Title: Homo sapiens L-seryl-tRNA(Sec) kinase (PSTK) [Q8IV42]

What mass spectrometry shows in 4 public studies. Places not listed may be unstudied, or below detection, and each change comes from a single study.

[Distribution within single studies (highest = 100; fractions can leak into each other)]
TANOUE cells 100, A3 cells 95, Jurkat cells 91, MOLT-14 cells 86, down to HAL-01 cells 30

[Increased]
erdafitinib-resistant vs parental — human JMSU1 bladder cancer cells — 2x (n=3)
large cell neuroendocrine carcinoma vs adenocarcinoma — early-stage non-small cell lung cancer tumours — 1.4x (n=10)

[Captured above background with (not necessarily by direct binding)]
BirA-TRIM2 C60S dead vs BirA alone, both with proteasome inhibitor — streptavidin pull-downs of biotinylated AviTag-ubiquitin from human HEK293T cells co-expressing HA-BirA fusions — 2x (n=4)